**CDC42BPB CDC42 binding protein kinase beta, Chlorocebus sabaeus**

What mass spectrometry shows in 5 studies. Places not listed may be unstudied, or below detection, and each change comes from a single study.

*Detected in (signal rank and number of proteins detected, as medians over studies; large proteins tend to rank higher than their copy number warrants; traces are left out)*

  Vero E6 cells (Chlorocebus sabaeus with Severe acute respiratory syndrome coronavirus 2) | #1300 of 4400 (3 studies, 520 to 2200)
  Vero E6 cells | #1400 of 5100 (2 studies, 450 to 2400)
  COS-7 cells | #3800 of 7900 (1 study)

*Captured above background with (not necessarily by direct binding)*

  GFP-Rac1 Q61L pull-down vs GFP alone — anti-GFP pull-downs from transfected COS7 cells — quantified only in Rac1 Q61L (n=3)